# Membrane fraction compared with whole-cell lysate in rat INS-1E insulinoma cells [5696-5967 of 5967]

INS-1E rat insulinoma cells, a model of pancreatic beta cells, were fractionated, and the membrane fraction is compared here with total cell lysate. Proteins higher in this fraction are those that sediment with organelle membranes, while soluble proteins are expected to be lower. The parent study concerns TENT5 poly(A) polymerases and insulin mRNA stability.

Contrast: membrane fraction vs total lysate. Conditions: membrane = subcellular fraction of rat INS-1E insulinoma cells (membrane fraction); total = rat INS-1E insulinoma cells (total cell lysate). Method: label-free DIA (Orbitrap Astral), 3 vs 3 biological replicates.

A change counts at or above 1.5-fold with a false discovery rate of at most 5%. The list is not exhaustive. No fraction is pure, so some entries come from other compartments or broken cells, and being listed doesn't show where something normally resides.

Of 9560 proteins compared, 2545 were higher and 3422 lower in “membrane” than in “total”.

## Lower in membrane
PPFIA binding protein 1 (Ppfibp1) [A0A8I6ANB2]: 1.7-fold, 3/3 agree; Prickle-like protein 1 (Prickle1) [Q71QF9]: 1.7-fold, 3/3 agree; Zinc fingers and homeoboxes protein 3 (Zhx3) [A0A0G2K4X5]: 1.7-fold, 3/3 agree; Ras-related GTP-binding protein (Rragd) [B2RZ38]: 1.7-fold, 3/3 agree; Fidgetin-like protein 1 (Fignl1) [Q6GX84]: 1.7-fold, 3/3 agree; ubiquitinyl hydrolase 1 (Usp11) [A0A8L2QN44]: 1.7-fold, 3/3 agree; PIH1 domain-containing protein 1 (Pih1d1) [Q4V7F5]: 1.7-fold, 3/3 agree; phosphatidylinositol-3,5-bisphosphate 3-phosphatase (Mtmr1) [A0A0G2JUZ0]: 1.7-fold, 3/3 agree; Huntingtin interacting protein 1 related (Hip1r) [F1LML7]: 1.7-fold, 3/3 agree; Unconventional myosin-IXa (Myo9a) [Q9Z1N3]: 1.7-fold, 3/3 agree; Leucine zipper like post translational regulator 1 (Lztr1) [A6JSL5]: 1.7-fold, 3/3 agree; Phagosome assembly factor 1 (Phaf1) [O08654]: 1.7-fold, 3/3 agree; F-box/LRR-repeat protein 4 (Fbxl4) [A0A8I5Y8W0]: 1.7-fold, 3/3 agree; Band 4.1-like protein 4B (Epb41l4b) [B2RYE5]: 1.7-fold, 3/3 agree; Lys-63-specific deubiquitinase BRCC36 (Brcc3) [B2RYM5]: 1.7-fold, 3/3 agree; Ligand dependent nuclear receptor interacting factor 1 (Lrif1) [F1LMD4]: 1.7-fold, 3/3 agree; Adaptor related protein complex 3 subunit sigma 2 (Ap3s2) [A0A0G2K302]: 1.7-fold, 3/3 agree; Integrin-linked kinase-associated serine/threonine phosphatase 2C (Ilkap) [Q9Z1Z6]: 1.7-fold, 3/3 agree; TRPM8 channel associated factor 2C (LOC134486765) [A0A8I6AM73]: 1.7-fold, 3/3 agree; F-box/WD repeat-containing protein 8 (Fbxw8) [A0A8L2R0H0]: 1.7-fold, 3/3 agree; ADP-ribosylation factor like GTPase 5B (Arl5b) [G3V9B1]: 1.7-fold, 3/3 agree; Tripartite motif-containing 67 (Trim67) [D3ZTX1]: 1.7-fold, 3/3 agree; Ecto-NOX disulfide-thiol exchanger 2 (Enox2) [A0A1W2Q6I1]: 1.7-fold, 3/3 agree; PDZ domain containing 11 (Pdzd11) [A0ABK0L5R4]: 1.7-fold, 3/3 agree; Arginine/serine-rich coiled-coil protein 2 (Rsrc2) [Q5PQR4]: 1.7-fold, 3/3 agree.
Rho GTPase-activating protein 33 (Arhgap33) [A0A8I6AJS5]: 1.7-fold, 3/3 agree; Cortactin-binding protein 2 (Cttnbp2) [Q2IBD4]: 1.7-fold, 3/3 agree; SKA complex subunit 3 (Ska3) [B2GUZ2]: 1.7-fold, 2/2 agree; RGP1 homolog, RAB6A GEF complex partner 1 (Rgp1) [A0A8I5ZYV2]: 1.7-fold, 3/3 agree; Heterogeneous nuclear ribonucleoprotein F (Hnrnpf) [Q794E4]: 1.7-fold, 3/3 agree; Anti-silencing function 1A histone chaperone (Asf1a) [D3ZFM1]: 1.7-fold, 3/3 agree; SLIT-ROBO Rho GTPase-activating protein 2 (Srgap2) [D4A208]: 1.7-fold, 3/3 agree; Abasic site processing protein HMCES (Hmces) [Q5XIJ1]: 1.7-fold, 3/3 agree; Zinc finger protein 394 (Znf394) [Q9Z2K3]: 1.7-fold, 2/2 agree; mRNA decay activator protein ZFP36 (Zfp36l2) [D3ZHK9]: 1.7-fold, 3/3 agree; MIER family member 3 (Mier3) [D3ZE77]: 1.7-fold, 3/3 agree; Protein argonaute-3 (Ago3) [F1LUS2]: 1.7-fold, 3/3 agree; Peter pan homolog (Ppan) [Q5FVQ2]: 1.7-fold, 3/3 agree; Importin subunit alpha (Kpna3) [Q56R18]: 1.7-fold, 3/3 agree; Zinc finger protein 431-like (LOC103693502) [A0A8I6ALP4]: 1.7-fold, 2/2 agree; Erythroid differentiation regulatory factor 1 (Edrf1) [A0A0G2K4K6]: 1.7-fold, 3/3 agree; Phosphatidylinositol 4-phosphate 5-kinase type-1 beta (Pip5k1b) [Q5CZZ9]: 1.7-fold, 3/3 agree; Nucleolar protein 8 (Nol8) [M0RDX9]: 1.7-fold, 3/3 agree; BRISC and BRCA1-A complex member 2 (Babam2) [Q6P7Q1]: 1.7-fold, 3/3 agree; Bystin (Bysl) [Q80WL2]: 1.7-fold, 3/3 agree; Ribonuclease P protein subunit p40 (Rpp40) [Q5BK64]: 1.7-fold, 3/3 agree; SH3 and multiple ankyrin repeat domains protein 1 (Shank1) [Q9WV48]: 1.7-fold, 3/3 agree; GRIP and coiled-coil domain-containing protein 2 (Gcc2) [D3ZZL9]: 1.7-fold, 3/3 agree; G-2 and S-phase expressed 1 (Gtse1) [A0A8I6GJ39]: 1.7-fold, 3/3 agree; 5'-AMP-activated protein kinase catalytic subunit alpha-1 (Prkaa1) [P54645]: 1.7-fold, 3/3 agree.
Sorting nexin-30 (Snx30) [A0ABK0LGZ3]: 1.7-fold, 3/3 agree; Coiled-coil domain-containing protein 127 (Ccdc127) [Q6PEB9]: 1.7-fold, 3/3 agree; G protein-coupled receptor associated sorting protein 1 (Gprasp1) [M0R9R0]: 1.6-fold, 3/3 agree; E3 ubiquitin-protein ligase TRIM32 (Trim32) [Q66H79]: 1.6-fold, 3/3 agree; Cell division cycle 14A (Cdc14a) [A0A8I5ZMT6]: 1.6-fold, 3/3 agree; Zinc finger protein 532 (Zfp532) [A0A0G2JZQ5]: 1.6-fold, 3/3 agree; Armadillo repeat-containing protein 1 (Armc1) [B0BN83]: 1.6-fold, 3/3 agree; Pre-mRNA-splicing regulator WTAP (Wtap) [A0A8I5XW36]: 1.6-fold, 3/3 agree; SNW domain-containing protein 1 (Snw1) [D4A8G7]: 1.6-fold, 3/3 agree; U3 small nucleolar RNA-associated protein 11 (Utp11) [A6IS47]: 1.6-fold, 3/3 agree; Deoxyuridine 5'-triphosphate nucleotidohydrolase (Dut) [P70583]: 1.6-fold, 3/3 agree; Dedicator of cytokinesis protein 4 (Dock4) [A0A8I5ZXG8]: 1.6-fold, 3/3 agree; Bromodomain and WD repeat domain containing 3 (Brwd3) [A0A8I5ZZE0]: 1.6-fold, 3/3 agree; Muscleblind-like splicing regulator 3 (Mbnl3) [D3ZQV3]: 1.6-fold, 3/3 agree; SH2B adapter protein 2 (Sh2b2) [Q9Z200]: 1.6-fold, 2/2 agree; Family with sequence similarity 167, member A (Fam167a) [D3ZQX1]: 1.6-fold, 3/3 agree; Homer protein homolog 3 (Homer3) [Q9Z2X5]: 1.6-fold, 3/3 agree; Proline and serine rich 1 (Proser1) [D4A1X9]: 1.6-fold, 3/3 agree; Friend virus susceptibility 1 (Fv1) [F1LMA5]: 1.6-fold, 3/3 agree; ubiquitinyl hydrolase 1 (Otud7a) [A0ABK0LYK0]: 1.6-fold, 3/3 agree; Zinc phosphodiesterase ELAC protein 2 (Elac2) [A0A8I6AHK2]: 1.6-fold, 3/3 agree; Phosphatidylinositol 4-phosphate 3-kinase C2 domain-containing subunit alpha (Pik3c2a) [D3ZTF6]: 1.6-fold, 3/3 agree; Disco-interacting protein 2 homolog A (Dip2a) [F1LZ43]: 1.6-fold, 3/3 agree; Regulation of nuclear pre-mRNA domain-containing protein 1A (Rprd1a) [D4AAU4]: 1.6-fold, 3/3 agree; Core histone macro-H2A.1 (Macroh2a1) [Q02874]: 1.6-fold, 3/3 agree.
Small ribosomal subunit protein uS14 (Rps29) [P62275]: 1.6-fold, 3/3 agree; TELO2-interacting protein 1 homolog (Tti1) [D3Z854]: 1.6-fold, 3/3 agree; VPS9 domain containing 1 (Vps9d1) [A0A8J8XTW6]: 1.6-fold, 3/3 agree; RNA helicase (Mov10) [D3ZUC2]: 1.6-fold, 3/3 agree; ATP binding cassette subfamily E member 1 (Abce1) [D3ZD23]: 1.6-fold, 3/3 agree; Phosphodiesterase 12 (Pde12) [A0A0G2K965]: 1.6-fold, 3/3 agree; DnaJ homolog subfamily A member 1 (Dnaja1) [P63036]: 1.6-fold, 3/3 agree; BRISC and BRCA1-A complex member 1 (Babam1) [Q5XIJ6]: 1.6-fold, 3/3 agree; RNA polymerase II-associated protein 3 (Rpap3) [Q68FQ7]: 1.6-fold, 3/3 agree; Endothelium and lymphocyte associated ASCH domain 2 (Eola2) [D3ZPT1]: 1.6-fold, 3/3 agree; Ubiquitin-fold modifier 1 (Ufm1) [Q5BJP3]: 1.6-fold, 3/3 agree; Caspase recruitment domain family, member 10 (Card10) [D4A425]: 1.6-fold, 3/3 agree; Serine/threonine-protein kinase D1 (Prkd1) [Q9WTQ1]: 1.6-fold, 2/2 agree; Conserved oligomeric Golgi complex subunit 5 (Cog5) [A0ABK0L5P4]: 1.6-fold, 3/3 agree; Kelch-like protein 24 (Klhl24) [Q56A24]: 1.6-fold, 3/3 agree; Cytochrome c oxidase subunit 7A2, mitochondrial (Cox7a2) [P35171]: 1.6-fold, 3/3 agree; Double zinc ribbon and ankyrin repeat-containing protein 1 (Dzank1) [D4A039]: 1.6-fold, 3/3 agree; F-box and leucine-rich repeat protein 17 (Fbxl17) [A0ABK0KYW3]: 1.6-fold, 3/3 agree; Ribosomal protein S6 kinase (Rps6ka2) [F1M7N7]: 1.6-fold, 3/3 agree; Transcription factor 12 (Tcf12) [P51514]: 1.6-fold, 3/3 agree; Zinc finger protein 263 (Zfp263) [A0ABK0LW08]: 1.6-fold, 3/3 agree; Ubiquitin carboxyl-terminal hydrolase 42 (Usp42) [D3ZU96]: 1.6-fold, 3/3 agree; Lysine-specific demethylase 7A (Kdm7a) [A0A8I6AQU2]: 1.6-fold, 3/3 agree; Small nuclear ribonucleoprotein E (Snrpe) [A0A8I6G8H1]: 1.6-fold, 3/3 agree; Centrosomal protein 295 (Cep295) [A0A0G2K417]: 1.6-fold, 2/2 agree.
Dystonin (Dst) [A0ABK0LDQ5]: 1.6-fold, 3/3 agree; Heterogeneous nuclear ribonucleoprotein D-like (Hnrnpdl) [A0A0G2KAZ7]: 1.6-fold, 3/3 agree; Enhancer of mRNA-decapping protein 4 (Edc4) [Q3ZAV8]: 1.6-fold, 3/3 agree; Zinc finger protein 950 like 4 (Zfp950l4) [A0ABK0LTW0]: 1.6-fold, 3/3 agree; Spectrin repeat containing nuclear envelope protein 1 (Syne1) [A0ABK0LEP2]: 1.6-fold, 3/3 agree; Lysine-specific demethylase 6B (Kdm6b) [A0A8I6AFH2]: 1.6-fold, 3/3 agree; Ubiquitin carboxyl-terminal hydrolase (Mindy2) [A0A8I5ZV90]: 1.6-fold, 3/3 agree; Poly (ADP-ribose) polymerase family, member 9 (Parp9) [A0A8I6AD67]: 1.6-fold, 3/3 agree; SCY1-like protein 2 (Scyl2) [A0A0G2JVC2]: 1.6-fold, 3/3 agree; General transcription factor II-I repeat domain-containing protein 1 (Gtf2ird1) [A0A8I5ZN74]: 1.6-fold, 3/3 agree; MAP kinase-activating death domain protein (Madd) [A0A8L2Q8M9]: 1.6-fold, 3/3 agree; 5'-AMP-activated protein kinase subunit beta-1 (Prkab1) [P80386]: 1.6-fold, 3/3 agree; Conserved oligomeric Golgi complex subunit 7 (Cog7) [Q3T1G7]: 1.6-fold, 3/3 agree; Trinucleotide repeat containing adaptor 6C (Tnrc6c) [A0A8I6GBB3]: 1.6-fold, 3/3 agree; Protein lin-7 homolog A (Lin7a) [Q9Z250]: 1.6-fold, 3/3 agree; Gamma-aminobutyric acid receptor-associated protein-like 2 (Gabarapl2) [P60522]: 1.6-fold, 3/3 agree; Zinc finger and BTB domain-containing protein 4 (Zbtb4) [D4A8X0]: 1.6-fold, 3/3 agree; Polyamine oxidase (Paox) [A0A8I6AEP5]: 1.6-fold, 3/3 agree; Protein kinase AMP-activated non-catalytic subunit gamma 2 (Prkag2) [A0A140UHX4]: 1.6-fold, 3/3 agree; Ribosomal RNA-processing protein 42 (Exosc7) [A0A8I5ZNY7]: 1.6-fold, 3/3 agree; LINE-1 retrotransposable element ORF1 protein (ENSRNOG00000063117) [A0A8I6AJ21]: 1.6-fold, 3/3 agree; Coronin (Coro1b) [A0A8I5ZSU6]: 1.6-fold, 3/3 agree; ATP-dependent (S)-NAD(P)H-hydrate dehydratase (Naxd) [D4AAT7]: 1.6-fold, 3/3 agree; KIAA0930 homolog (Kiaa0930) [A0A8L2QM38]: 1.6-fold, 3/3 agree; Protein NDRG4 (Ndrg4) [Q9Z2L9]: 1.6-fold, 3/3 agree.
EH domain binding protein 1 (Ehbp1) [A0A8I6AC10]: 1.6-fold, 3/3 agree; Small nuclear ribonucleoprotein Sm D1 (Snrpd1) [A6KNE7]: 1.6-fold, 3/3 agree; Adaptor related protein complex 3 subunit mu 1 (Ap3m1) [A0A8I6AGN0]: 1.6-fold, 3/3 agree; Poly(rC) binding protein 3 (Pcbp3) [A0A8I5Y113]: 1.6-fold, 3/3 agree; CCR4-NOT transcription complex, subunit 4 (Cnot4) [A0ABZ3NNF0]: 1.6-fold, 3/3 agree; Protein FAM110B (Fam110b) [Q5BJX5]: 1.6-fold, 3/3 agree; KIAA1671 homolog (Kiaa1671) [A0A0G2JZ88]: 1.6-fold, 3/3 agree; Zinc finger protein 667 (Znf667) [Q5MYW4]: 1.6-fold, 3/3 agree; Nucleosome assembly protein 1-like 2 (AABR07039336.2) [A0ABK0LV71]: 1.6-fold, 3/3 agree; Junctional adhesion molecule C (Jam3) [Q68FQ2]: 1.6-fold, 3/3 agree; Smad nuclear interacting protein 1 (Snip1) [Q5M9G6]: 1.6-fold, 3/3 agree; Dishevelled-binding antagonist of beta-catenin 1 (Dact1) [A0ABK0LXX0]: 1.6-fold, 3/3 agree; Mitochondrial fission 1 protein (Fis1) [P84817]: 1.6-fold, 3/3 agree; ADP-ribosylation factor-like protein 6 (Arl6) [A0A8J8YB99]: 1.6-fold, 3/3 agree; Myotubularin related protein 11 (Mtmr11) [D3ZQH5]: 1.6-fold, 3/3 agree; Ankyrin repeat and SOCS box-containing 3 (Asb3) [A0A0G2KA67]: 1.6-fold, 3/3 agree; Histone-arginine methyltransferase METTL23 (Mettl23) [Q5RJL2]: 1.6-fold, 3/3 agree; Microtubule-associated protein (Map4) [A0A8I6ART8]: 1.6-fold, 3/3 agree; MAGUK p55 subfamily member 3 (Mpp3) [O88954]: 1.6-fold, 3/3 agree; non-specific serine/threonine protein kinase (Ttbk2) [A0A8I6AER0]: 1.6-fold, 3/3 agree; Monoglyceride lipase (Mgll) [Q8R431]: 1.6-fold, 3/3 agree; Amino acid transporter heavy chain SLC3A2 (Slc3a2) [Q794F9]: 1.6-fold, 3/3 agree; Abl interactor 1 (Abi1) [Q9QZM5]: 1.6-fold, 3/3 agree; Protein phosphatase 1, regulatory subunit 18 (Nrm) [A0ABK0L3S2]: 1.6-fold, 3/3 agree; PDZ and LIM domain protein 7 (Pdlim7) [Q9Z1Z9]: 1.6-fold, 3/3 agree.
Echinoderm microtubule-associated protein-like 3 (Eml3) [D4A4R1]: 1.6-fold, 3/3 agree; Biogenesis of lysosome-related organelles complex 1 subunit 1 (Bloc1s1) [D3ZKU7]: 1.6-fold, 3/3 agree; Transcription factor MafA (Mafa) [D3ZNT6]: 1.6-fold, 3/3 agree; Transcription elongation factor SPT5 (Supt5h) [A0A1W2Q689]: 1.6-fold, 3/3 agree; BMP-2 inducible kinase (Bmp2k) [A0A8I5ZTX4]: 1.6-fold, 3/3 agree; ubiquitinyl hydrolase 1 (Usp19) [A0A8I6AF46]: 1.6-fold, 3/3 agree; Spliceosome RNA helicase Ddx39b (Ddx39b) [Q63413]: 1.6-fold, 3/3 agree; E3 ubiquitin-protein ligase (Dtx3l) [D3Z8X6]: 1.6-fold, 3/3 agree; DLG associated protein 3 (Dlgap3) [G3V7T8]: 1.6-fold, 3/3 agree; Serine/threonine-protein phosphatase PP1-beta catalytic subunit (Ppp1cb) [P62142]: 1.6-fold, 3/3 agree; Dual specificity protein phosphatase 12 (Dusp12) [Q9JIM4]: 1.6-fold, 3/3 agree; DDB1 and CUL4 associated factor 5 (Dcaf5) [G3V6K4]: 1.6-fold, 3/3 agree; Progesterone immunomodulatory binding factor 1 (Pibf1) [D3ZU21]: 1.6-fold, 3/3 agree; PML nuclear body scaffold (Pml) [A0A8I6GKM3]: 1.6-fold, 3/3 agree; General vesicular transport factor p115 (Uso1) [P41542]: 1.6-fold, 3/3 agree; Ragulator complex protein LAMTOR4 (Lamtor4) [A0A8I5Y7H3]: 1.6-fold, 3/3 agree; RING-type E3 ubiquitin transferase (Mid2) [A0A0G2JWJ3]: 1.6-fold, 3/3 agree; ARL14 effector protein (Arl14ep) [Q5FVK8]: 1.6-fold, 3/3 agree; Striatin-interacting protein 1 (Strip1) [G3V8E2]: 1.6-fold, 3/3 agree; DNA replication ATP-dependent helicase/nuclease (Dna2) [A0A8I5ZZI9]: 1.6-fold, 3/3 agree; ATPase WRNIP1 (Wrnip1) [Q8CG07]: 1.6-fold, 3/3 agree; T-complex protein 1 subunit beta (Cct2) [Q5XIM9]: 1.6-fold, 3/3 agree; Kelch-like protein 15 (Klhl15) [D3ZA50]: 1.6-fold, 3/3 agree; Rho GTPase-activating protein 17 (Arhgap17) [Q99N37]: 1.6-fold, 3/3 agree; Coiled-coil domain containing 50 (Ccdc50) [A0A8I6GF21]: 1.6-fold, 3/3 agree.
Talin rod domain-containing protein 1 (Tlnrd1) [Q5BJV3]: 1.6-fold, 3/3 agree; ELKS/RAB6-interacting/CAST family member 1 (Erc1) [A0A8I6GKZ4]: 1.6-fold, 3/3 agree; Trafficking protein particle complex subunit 13 (Trappc13) [Q5M887]: 1.6-fold, 3/3 agree; HORMA domain containing 2 (Hormad2) [A0A0G2JU34]: 1.6-fold, 3/3 agree; Actin-binding protein WASF1 (Wasf1) [Q5BJU7]: 1.6-fold, 3/3 agree; E3 ubiquitin-protein ligase (Ubr3) [D4A7F0]: 1.6-fold, 3/3 agree; dTMP kinase (Dtymk) [A0ABK0L3Q7]: 1.6-fold, 3/3 agree; Nuclear receptor binding factor 2 (Nrbf2) [A0ABK0LUJ5]: 1.6-fold, 3/3 agree; Ankyrin repeat and SAM domain-containing protein 6 (Anks6) [P0C0T2]: 1.6-fold, 2/2 agree; Unc-79 homolog, NALCN channel complex subunit (Unc79) [A0A8I5ZJJ4]: 1.6-fold, 3/3 agree; Golgi brefeldin A resistant guanine nucleotide exchange factor 1 (Gbf1) [F1M8X9]: 1.6-fold, 3/3 agree; NAD-capped RNA hydrolase NUDT12 (Nudt12) [D4A2H8]: 1.6-fold, 2/2 agree; Membrane-associated phosphatidylinositol transfer protein 1 (Pitpnm1) [Q5U2N3]: 1.6-fold, 3/3 agree; Catenin alpha-1 (Ctnna1) [Q5U302]: 1.6-fold, 3/3 agree; TBC1 domain family member 9 (Tbc1d9) [D3ZXE3]: 1.6-fold, 3/3 agree; Period circadian protein homolog 1 (Per1) [Q8CHI5]: 1.6-fold, 3/3 agree; RNA uridylyltransferase (Tut7) [A0A8I6GKH2]: 1.6-fold, 3/3 agree; Splicing factor YJU2 (Yju2) [A2VD11]: 1.6-fold, 3/3 agree; ZXD family zinc finger C (Zxdc) [A0A8I5ZSE5]: 1.6-fold, 2/2 agree; Dual specificity phosphatase 22 (Dusp22) [D3ZC16]: 1.6-fold, 3/3 agree; Tumor necrosis factor alpha-induced protein 3 (Tnfaip3) [M0R7V5]: 1.6-fold, 3/3 agree; Cytoplasmic FMR1-interacting protein (Cyfip2) [D3ZX82]: 1.6-fold, 3/3 agree; Eukaryotic translation elongation factor 1 alpha 1 like 1 (Eef1a1l1) [A0ABK0LZI8]: 1.6-fold, 3/3 agree; Pre-mRNA-processing-splicing factor 8 (Prpf8) [G3V6H2]: 1.6-fold, 3/3 agree; ETS variant transcription factor 3 (Etv3) [G3V813]: 1.5-fold, 3/3 agree.
GATOR complex protein NPRL3 (Nprl3) [A0A8I6AV56]: 1.5-fold, 3/3 agree; Activating molecule in BECN1-regulated autophagy protein 1 (Ambra1) [F1LNQ2]: 1.5-fold, 3/3 agree; Tonsoku-like protein (Tonsl) [D4A615]: 1.5-fold, 3/3 agree; AP-2 complex subunit beta (Ap2b1) [P62944]: 1.5-fold, 3/3 agree; Checkpoint protein (Hus1) [D3ZNA8]: 1.5-fold, 3/3 agree; Ribosomal RNA-processing protein 43 (Exosc8) [A0A8I6AXF8]: 1.5-fold, 3/3 agree; ATP-dependent DNA/RNA helicase DHX36 (Dhx36) [D4A2Z8]: 1.5-fold, 3/3 agree; Trichoplein keratin filament-binding protein (Tchp) [D3ZY42]: 1.5-fold, 3/3 agree; Phosphatidylinositol binding clathrin assembly protein (Picalm) [A0A8I6G718]: 1.5-fold, 3/3 agree; Intraflagellar transport protein 57 homolog (Ift57) [D4A1V1]: 1.5-fold, 3/3 agree; Nuclear receptor coactivator 4 (Ncoa4) [A0ABZ3NNK3]: 1.5-fold, 3/3 agree; TIA1 cytotoxic granule-associated RNA binding protein (Tia1) [A0A8I6AQH6]: 1.5-fold, 3/3 agree; Kinetochore scaffold 1 (Knl1) [D3Z896]: 1.5-fold, 3/3 agree; RNA-binding protein 45 (Rbm45) [G3V9K8]: 1.5-fold, 3/3 agree; Conserved oligomeric Golgi complex subunit 6 (Cog6) [Q68FP9]: 1.5-fold, 3/3 agree; Zinc finger protein 462 (Zfp462) [A0ABK0LIX2]: 1.5-fold, 3/3 agree; Pre-mRNA-splicing factor CWC22 homolog (Cwc22) [A0A8I6AJM5]: 1.5-fold, 3/3 agree; Zinc finger protein 446 (Zfp446) [A0A8I6G8G3]: 1.5-fold, 3/3 agree; Trafficking kinesin protein 1 (Trak1) [A0A8I6AI05]: 1.5-fold, 3/3 agree; SET domain bifurcated histone lysine methyltransferase 1 (Setdb1) [A0A0G2K5A7]: 1.5-fold, 3/3 agree; Ciliary neurotrophic factor receptor subunit alpha (Cntfr) [A0A8I5Y668]: 1.5-fold, 3/3 agree; Inositol polyphosphate 5-phosphatase OCRL (Ocrl) [D3ZGS3]: 1.5-fold, 3/3 agree; RNA helicase (Ddx41) [A0A8I6GGV4]: 1.5-fold, 3/3 agree; Zinc finger protein 646 (Zfp646) [A0ABK0LI61]: 1.5-fold, 3/3 agree; Rho guanine nucleotide exchange factor 3 (Arhgef3) [D4A1J1]: 1.5-fold, 3/3 agree.
Superkiller complex protein 8 (Skic8) [Q4V7A0]: 1.5-fold, 3/3 agree; Carboxyl-terminal PDZ ligand of neuronal nitric oxide synthase protein (Nos1ap) [O54960]: 1.5-fold, 3/3 agree; Lines homolog 1 (Lins1) [A0ABK0LJ11]: 1.5-fold, 3/3 agree; WD repeat and HMG-box DNA-binding protein 1 (Wdhd1) [D3ZN63]: 1.5-fold, 3/3 agree; RNA helicase (Dhx58) [D3ZD46]: 1.5-fold, 3/3 agree; Metal-response element-binding transcription factor 2 (Mtf2) [A0A8I5ZSG2]: 1.5-fold, 3/3 agree; SPRY domain containing 3 (Spryd3) [F1M7P8]: 1.5-fold, 3/3 agree; Caskin-1 (Caskin1) [Q8VHK2]: 1.5-fold, 3/3 agree; Contactin-1 (Cntn1) [Q63198]: 1.5-fold, 3/3 agree; Transcriptional repressor CTCF (Ctcf) [Q9R1D1]: 1.5-fold, 3/3 agree; Fibromodulin (Fmod) [P50609]: 1.5-fold, 3/3 agree; U4/U6.U5 small nuclear ribonucleoprotein 27 kDa protein (Snrnp27) [D3ZR17]: 1.5-fold, 3/3 agree; Histone H2A.Z (H2az1) [P0C0S7]: 1.5-fold, 3/3 agree; Cap-specific mRNA (nucleoside-2'-O-)-methyltransferase 1 (Cmtr1) [A0ABK0LJH7]: 1.5-fold, 3/3 agree; Tissue factor (F3) [P42533]: 1.5-fold, 2/2 agree; Ttk protein kinase (Ttk) [A0A0G2K2S5]: 1.5-fold, 3/3 agree; Transcription intermediary factor 1-beta (Trim28) [O08629]: 1.5-fold, 3/3 agree; Potassium channel tetramerization domain containing 16 (Kctd16) [A0ABK0M5I7]: 1.5-fold, 3/3 agree; C3H1-type domain-containing protein (Zc3h11a) [A0ABK0LL44]: 1.5-fold, 3/3 agree; Conserved oligomeric Golgi complex subunit 4 (Cog4) [A0A8I6A5F9]: 1.5-fold, 3/3 agree; Non-selective voltage-gated ion channel VDAC2 (Vdac2) [P81155]: 1.5-fold, 3/3 agree; Tripartite motif-containing 5 (Trim5) [Q6AYT1]: 1.5-fold, 3/3 agree; GATOR1 complex protein DEPDC5 (Depdc5) [D4A362]: 1.5-fold, 3/3 agree; Target of myb1 like 2 membrane trafficking protein (Tom1l2) [A0A8I5ZT36]: 1.5-fold, 3/3 agree; Pleckstrin homology and RhoGEF domain containing G3 (Plekhg3) [A0A8I6A394]: 1.5-fold, 3/3 agree.
tRNA (cytosine(34)-C(5))-methyltransferase (Nsun2) [D4A3S8]: 1.5-fold, 3/3 agree; Peroxiredoxin-4 (Prdx4) [Q9Z0V5]: 1.5-fold, 3/3 agree; General transcription factor IIE subunit 1 (Gtf2e1) [G3V992]: 1.5-fold, 3/3 agree; Coiled-coil domain containing 97 (Ccdc97) [D4A4L2]: 1.5-fold, 3/3 agree; RAP1 GTPase activating protein 2 (Rap1gap2) [A0A8I5ZZT1]: 1.5-fold, 3/3 agree; Arf-GAP with Rho-GAP domain, ANK repeat and PH domain-containing protein 2 (Arap2) [A0A096MK16]: 1.5-fold, 3/3 agree; Histone H2A (H2ax) [A0ABK0LP06]: 1.5-fold, 3/3 agree; CDK5 regulatory subunit-associated protein 2 (Cdk5rap2) [Q9JLH5]: 1.5-fold, 3/3 agree; TNF receptor-associated factor (Traf5) [A0A8I6AR28]: 1.5-fold, 3/3 agree; Inhibitor of growth protein (Ing5) [A0ABK0LPI4]: 1.5-fold, 3/3 agree; F-box only protein 10 (Fbxo10) [A0A1B0GWU1]: 1.5-fold, 3/3 agree; AP-3 complex subunit delta-1 (Ap3d1) [A0A8I6AM24]: 1.5-fold, 3/3 agree; Serine/threonine-protein phosphatase PP1-gamma catalytic subunit (Ppp1cc) [P63088]: 1.5-fold, 3/3 agree; Neuroguidin (Ngdn) [A0A8I6ALQ0]: 1.5-fold, 3/3 agree; Actin-histidine N-methyltransferase (Setd3) [G3V6U9]: 1.5-fold, 3/3 agree; Nuclear protein localization protein 4 homolog (Nploc4) [Q9ES54]: 1.5-fold, 3/3 agree; snRNP core protein D2 (Snrpd2) [F7FB70]: 1.5-fold, 3/3 agree; Zinc finger protein 189 (Zfp189) [A0A0G2K0C7]: 1.5-fold, 3/3 agree; Sorting nexin-16 (Snx16) [P57769]: 1.5-fold, 3/3 agree; Kinesin-like protein KIF1B (Kif1b) [O88658]: 1.5-fold, 3/3 agree; Terminal nucleotidyltransferase 4B (Tent4b) [A0A8I6G9A0]: 1.5-fold, 3/3 agree; Mothers against decapentaplegic homolog 3 (Smad3) [P84025]: 1.5-fold, 3/3 agree.